# CD630_13560 – CBS domain-containing protein, Clostridioides difficile

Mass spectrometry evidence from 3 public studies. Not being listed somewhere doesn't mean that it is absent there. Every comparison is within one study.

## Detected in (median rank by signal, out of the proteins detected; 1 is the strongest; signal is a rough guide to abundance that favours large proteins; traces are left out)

  cultured cells [#400 of 1700 (2 studies, 390 to 400)]
  cultured cells (Clostridioides difficile with Agathobacter rectalis) [#520 of 1700 (1 study)]

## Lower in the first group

  spores vs vegetative cells [spores of Clostridioides difficile 630 vs vegetative cells of Clostridioides difficile 630 grown in culture]: 5.6-fold (n=3)